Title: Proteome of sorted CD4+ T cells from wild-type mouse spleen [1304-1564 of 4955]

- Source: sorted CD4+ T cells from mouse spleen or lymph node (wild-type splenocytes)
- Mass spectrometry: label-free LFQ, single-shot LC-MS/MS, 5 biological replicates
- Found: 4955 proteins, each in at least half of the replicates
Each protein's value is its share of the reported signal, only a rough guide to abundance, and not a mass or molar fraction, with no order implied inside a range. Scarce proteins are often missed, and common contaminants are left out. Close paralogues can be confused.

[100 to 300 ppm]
- Aimp2 – Aminoacyl tRNA synthase complex-interacting multifunctional protein 2
- Atxn2l – Ataxin-2-like protein
- Cd4 – T-cell surface glycoprotein CD4
- Cdc40 – Pre-mRNA-processing factor 17
- Cpsf1 – Cleavage and polyadenylation specificity factor subunit 1
- Cwc15 – Spliceosome-associated protein CWC15 homolog
- Ddx42 – ATP-dependent RNA helicase DDX42
- Def6 – Differentially expressed in FDCP 6
- Dis3 – Exosome complex exonuclease RRP44
- Dlat – Dihydrolipoyllysine-residue acetyltransferase component of pyruvate dehydrogenase complex, mitochondrial
- Dstn – Destrin
- Ephx1 – Epoxide hydrolase 1
- Exosc2 – Exosome complex component RRP4
- Frg1 – Protein FRG1
- Gfpt1 – Glutamine--fructose-6-phosphate aminotransferase [isomerizing] 1
- Grpel1 – GrpE protein homolog 1, mitochondrial
- Gtpbp4 – GTP-binding protein 4
- Hmgb3 – High mobility group protein B3
- Hnrnpdl – Heterogeneous nuclear ribonucleoprotein D-like
- Hspa14 – Heat shock 70 kDa protein 14
- Kif5b – Kinesin-1 heavy chain
- Kpna1 – Importin subunit alpha-5
- Lrrc47 – Leucine-rich repeat-containing protein 47
- Mapk14 – Mitogen-activated protein kinase 14
- Mvp – Major vault protein
- Ndufs3 – NADH dehydrogenase [ubiquinone] iron-sulfur protein 3, mitochondrial
- Nt5c3b – 7-methylguanosine phosphate-specific 5'-nucleotidase
- Nudt5 – ADP-sugar pyrophosphatase
- Plrg1 – Pleiotropic regulator 1
- Psmd4 – 26S proteasome non-ATPase regulatory subunit 4
- Rab14 – Ras-related protein Rab-14
- Rpl36 – Large ribosomal subunit protein eL36
- Rps27l – Small ribosomal subunit protein eS27-like
- Rps6ka3 – Ribosomal protein S6 kinase alpha-3
- Rrbp1 – Ribosome-binding protein 1
- Serpinb9 – Leukocyte elastase inhibitor
- Srm – Spermidine synthase
- Srp9 – Signal recognition particle 9 kDa protein
- Stxbp2 – Syntaxin-binding protein 2
- Themis – Protein THEMIS
- Tnpo2 – Transportin-2
- Uchl5 – Ubiquitin carboxyl-terminal hydrolase isozyme L5
- Usp4 – Ubiquitin carboxyl-terminal hydrolase 4

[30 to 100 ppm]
- Abcf1 – ATP-binding cassette sub-family F member 1
- Acat2 – Acetyl-CoA acetyltransferase, cytosolic
- Acsf2 – Medium-chain acyl-CoA ligase ACSF2, mitochondrial
- Adprs – ADP-ribosylhydrolase ARH3
- Ak3 – GTP:AMP phosphotransferase AK3, mitochondrial
- Alad – Delta-aminolevulinic acid dehydratase
- Ap1m1 – AP-1 complex subunit mu-1
- Ap3b1 – AP-3 complex subunit beta-1
- Apbb1ip – Amyloid beta A4 precursor protein-binding family B member 1-interacting protein
- Apobec3 – DNA dC->dU-editing enzyme APOBEC-3
- Aqr – RNA helicase aquarius
- Arfip1 – Arfaptin-1
- Arhgap30 – Rho GTPase-activating protein 30
- Arhgef2 – Rho guanine nucleotide exchange factor 2
- Arl8a – ADP-ribosylation factor-like protein 8A
- Ash2l – Set1/Ash2 histone methyltransferase complex subunit ASH2
- Asrgl1 – Isoaspartyl peptidase/L-asparaginase
- Atp2a3 – Sarcoplasmic/endoplasmic reticulum calcium ATPase 3
- Atp6v1e1 – V-type proton ATPase subunit E 1
- Bacc1 – BPTF-associated chromatin complex component 1
- Brd2 – Bromodomain-containing protein 2
- Btf3l4 – Transcription factor BTF3 homolog 4
- Bud31 – Protein BUD31 homolog
- Bzw2 – eIF5-mimic protein 1
- Casp6 – Caspase-6
- Cdc5l – Cell division cycle 5-like protein
- Cdkn1b – Cyclin-dependent kinase inhibitor 1B
- Chmp1b2 – Charged multivesicular body protein 1B2
- Clip1 – CAP-Gly domain-containing linker protein 1
- Cops3 – COP9 signalosome complex subunit 3
- Cops6 – COP9 signalosome complex subunit 6
- Ctps1 – CTP synthase 1
- Ctr9 – RNA polymerase-associated protein CTR9 homolog
- Ctsc – Dipeptidyl peptidase 1
- Ctsz – Cathepsin Z
- Cul4b – Cullin-4B
- Cyb5r3 – NADH-cytochrome b5 reductase 3
- Cybc1 – Cytochrome b-245 chaperone 1
- Dbt – Lipoamide acyltransferase component of branched-chain alpha-keto acid dehydrogenase complex, mitochondrial
- Ddi2 – Protein DDI1 homolog 2
- Ddost – Dolichyl-diphosphooligosaccharide--protein glycosyltransferase 48 kDa subunit
- Ddx18 – ATP-dependent RNA helicase DDX18
- Dguok – Deoxyguanosine kinase, mitochondrial
- Dnajb1 – DnaJ homolog subfamily B member 1
- Dnajc13 – DnaJ heat shock protein family (Hsp40) member C13
- Dpf2 – Zinc finger protein ubi-d4
- Drap1 – Dr1-associated corepressor
- Dtymk – Thymidylate kinase
- Ear1 – Eosinophil cationic protein 1
- Ech1 – Delta(3,5)-Delta(2,4)-dienoyl-CoA isomerase, mitochondrial
- Ecpas – Proteasome adapter and scaffold protein ECM29
- Eif2a – Eukaryotic translation initiation factor 2A
- Elane – Neutrophil elastase
- Emg1 – Ribosomal RNA small subunit methyltransferase NEP1
- Eps15 – Epidermal growth factor receptor substrate 15
- Erp29 – Endoplasmic reticulum resident protein 29
- Exosc5 – Exosome complex component RRP46
- FAM120A – Constitutive coactivator of PPAR-gamma-like protein 1
- Fam98b – Protein FAM98B
- Fau – Ubiquitin-like FUBI-ribosomal protein eS30 fusion protein
- Fip1l1 – Pre-mRNA 3'-end-processing factor FIP1
- Fryl – FRY like transcription coactivator
- Gabpa – GA-binding protein alpha chain
- Galk1 – Galactokinase
- Gatad2b – Transcriptional repressor p66-beta
- Gbp3 – Guanylate-binding protein 3
- Gemin5 – Gem-associated protein 5
- Gimap8 – GTPase IMAP family member 8
- Glg1 – Golgi apparatus protein 1
- Gmfb – Glia maturation factor beta
- Gmip – GEM-interacting protein
- Gnai3 – Guanine nucleotide-binding protein G(i) subunit alpha-3
- Gpsm3 – G-protein-signaling modulator 3
- Gstt2 – Glutathione S-transferase theta-2
- Gtf2f2 – General transcription factor IIF subunit 2
- Gtf2i – General transcription factor II-I
- Gyg1 – Glycogenin-1
- H2bu2/H2bc26 – H2B.U histone 2
- Hacd3 – Very-long-chain (3R)-3-hydroxyacyl-CoA dehydratase 3
- Herc4 – Probable E3 ubiquitin-protein ligase HERC4
- Hmgcl – Hydroxymethylglutaryl-CoA lyase, mitochondrial
- Hmgn2 – Non-histone chromosomal protein HMG-17
- Hmgn5 – High mobility group nucleosome-binding domain-containing protein 5
- Hsd17b8 – (3R)-3-hydroxyacyl-CoA dehydrogenase
- Htt – Huntingtin
- Irf2bpl – Probable E3 ubiquitin-protein ligase IRF2BPL
- Irf3 – Interferon regulatory factor 3
- Isg15 – Ubiquitin-like protein ISG15
- Isyna1 – Inositol-3-phosphate synthase 1
- Itpa – Inosine triphosphate pyrophosphatase
- Iws1 – Protein IWS1 homolog
- Jpt1 – Jupiter microtubule associated homolog 1
- Kdm1a – Lysine-specific histone demethylase 1A
- Lars1 – Leucine--tRNA ligase, cytoplasmic
- Lipa – Lysosomal acid lipase/cholesteryl ester hydrolase
- Lnpep – Leucyl-cystinyl aminopeptidase
- Ltf – Lactotransferrin
- Manf – Mesencephalic astrocyte-derived neurotrophic factor
- Map4 – Microtubule-associated protein 4
- Mcmbp – Mini-chromosome maintenance complex-binding protein
- Metap1 – Methionine aminopeptidase 1
- Mob1a/Mob1b – MOB kinase activator 1A
- Mpst – 3-mercaptopyruvate sulfurtransferase
- Mtch2 – Mitochondrial carrier homolog 2
- Myl12a – Myosin, light chain 12A, regulatory, non-sarcomeric
- Naa10 – N-alpha-acetyltransferase 10
- Naga – Alpha-N-acetylgalactosaminidase
- Ndufa6 – NADH dehydrogenase [ubiquinone] 1 alpha subcomplex subunit 6
- Ndufb10 – NADH dehydrogenase [ubiquinone] 1 beta subcomplex subunit 10
- Ndufb4 – NADH dehydrogenase [ubiquinone] 1 beta subcomplex subunit 4
- Ndufb9 – NADH dehydrogenase [ubiquinone] 1 beta subcomplex subunit 9
- Ndufs8 – NADH dehydrogenase [ubiquinone] iron-sulfur protein 8, mitochondrial
- Ndufv3 – NADH:ubiquinone oxidoreductase core subunit V3
- Nfatc2 – Nuclear factor of activated T-cells, cytoplasmic 2
- Nipsnap1 – Protein NipSnap homolog 1
- Nit2 – Omega-amidase NIT2
- Nmt1 – Glycylpeptide N-tetradecanoyltransferase 1
- Nrbp1 – Nuclear receptor-binding protein
- Nub1 – NEDD8 ultimate buster 1
- Nudt16 – U8 snoRNA-decapping enzyme
- Nup35 – Nucleoporin NUP35
- Nup88 – Nuclear pore complex protein Nup88
- Opa1 – Dynamin-like GTPase OPA1, mitochondrial
- Pak1ip1 – p21-activated protein kinase-interacting protein 1
- Papola – Poly(A) polymerase alpha
- Parp14 – Protein mono-ADP-ribosyltransferase PARP14
- Pcca – Propionyl-CoA carboxylase alpha chain, mitochondrial
- Pdk1 – [Pyruvate dehydrogenase (acetyl-transferring)] kinase isozyme 1, mitochondrial
- Pds5b – Sister chromatid cohesion protein PDS5 homolog B
- Pelp1 – Proline-, glutamic acid- and leucine-rich protein 1
- Pfdn6 – Prefoldin subunit 6
- Pgp – Glycerol-3-phosphate phosphatase
- Plin3 – Perilipin-3
- Polr2c – DNA-directed RNA polymerase II subunit RPB3
- Polr2e – DNA-directed RNA polymerases I, II, and III subunit RPABC1
- Por – NADPH--cytochrome P450 reductase
- Ppat – Amidophosphoribosyltransferase
- Ppie – Peptidyl-prolyl cis-trans isomerase E
- Ppif – Peptidyl-prolyl cis-trans isomerase F, mitochondrial
- Ppp2r1b – Serine/threonine-protein phosphatase 2A 65 kDa regulatory subunit A beta isoform
- Ppp3cb – Serine/threonine-protein phosphatase 2B catalytic subunit beta isoform
- Ppp4r3a – Serine/threonine-protein phosphatase 4 regulatory subunit 3A
- Prkab1 – 5'-AMP-activated protein kinase subunit beta-1
- Prkcd – Protein kinase C delta type
- Prkcq – Protein kinase C theta type
- Prmt5 – Protein arginine N-methyltransferase 5
- Prpf38a – Pre-mRNA-splicing factor 38A
- Prrc2c – Protein PRRC2C
- Psmd9 – 26S proteasome non-ATPase regulatory subunit 9
- Psme3 – Proteasome activator complex subunit 3
- Psme3ip1 – PSME3-interacting protein
- Psph – Phosphoserine phosphatase
- Ptpn7 – Tyrosine-protein phosphatase non-receptor type 7
- Ptprcap – Protein tyrosine phosphatase receptor type C-associated protein
- Pxn – Paxillin
- Rab1a – Ras-related protein Rab-1A
- Rab2a/Rab2b – Ras-related protein Rab-2A
- Rbm12 – RNA-binding protein 12
- Rbm17 – Splicing factor 45
- Rbm22 – Pre-mRNA-splicing factor RBM22
- Rnf114 – E3 ubiquitin-protein ligase RNF114
- Rnf20 – E3 ubiquitin-protein ligase BRE1A
- Rnps1 – RNA-binding protein with serine-rich domain 1
- Rpia – Ribose-5-phosphate isomerase
- RtcA – RNA 3'-terminal phosphate cyclase
- Rtf1 – RNA polymerase-associated protein RTF1 homolog
- Sec23ip – SEC23-interacting protein
- Selenoh – Selenoprotein H
- Serpinb1a – Leukocyte elastase inhibitor A
- Serpinb6 – Serpin B6
- Setd3 – Actin-histidine N-methyltransferase
- Sfxn1 – Sideroflexin-1
- Sgta – Small glutamine-rich tetratricopeptide repeat-containing protein alpha
- Sirt2 – NAD-dependent protein deacetylase sirtuin-2
- Slc25a4 – ADP/ATP translocase 1
- Slirp – SRA stem-loop-interacting RNA-binding protein, mitochondrial
- Sltm – SAFB-like transcription modulator
- Snrpc – U1 small nuclear ribonucleoprotein C
- Snw1 – SNW domain-containing protein 1
- Snx12 – Sorting nexin-12
- Snx3 – Sorting nexin-3
- Spn – Leukosialin
- Srp54 – Signal recognition particle subunit SRP54
- Srpk1 – SRSF protein kinase 1
- Srsf4 – Serine/arginine-rich splicing factor 4
- Stap1 – Signal-transducing adaptor protein 1
- Stat5b – Signal transducer and activator of transcription 5B
- Sting1 – Stimulator of interferon genes protein
- Stk38 – Serine/threonine-protein kinase 38
- Stmn1 – Stathmin
- Tbca – Tubulin-specific chaperone A
- Tbl3 – Transducin beta-like protein 3
- Tf – Serotransferrin
- Thyn1 – Thymocyte nuclear protein 1
- Timm44 – Mitochondrial import inner membrane translocase subunit TIM44
- Timm9 – Mitochondrial import inner membrane translocase subunit Tim9
- Tiprl – TIP41-like protein
- Tnpo3 – Transportin-3
- Tra2a – Transformer-2 protein homolog alpha
- Trim12c – Tripartite motif-containing 12C
- Trip12 – E3 ubiquitin-protein ligase TRIP12
- Trrap – Transformation/transcription domain-associated protein
- Tuba1a/Tuba3a – Tubulin alpha-1A chain
- Ubash3a – Ubiquitin-associated and SH3 domain-containing protein A
- Ube2z – Ubiquitin-conjugating enzyme E2 Z
- Ubxn1 – UBX domain-containing protein 1
- Usp48 – Ubiquitin carboxyl-terminal hydrolase 48
- Vcl – Vinculin
- Vps25 – Vacuolar protein-sorting-associated protein 25
- Vps36 – Vacuolar protein-sorting-associated protein 36
- Wbp11 – WW domain-binding protein 11
- Wdr18 – WD repeat-containing protein 18
- Wdr77 – Methylosome protein WDR77
- Xrcc6 – X-ray repair cross-complementing protein 6
- Zbp1 – Z-DNA-binding protein 1
- Zc3h14 – Zinc finger CCCH domain-containing protein 14
- Zc3h18 – Zinc finger CCCH domain-containing protein 18
- Zranb2 – Zinc finger Ran-binding domain-containing protein 2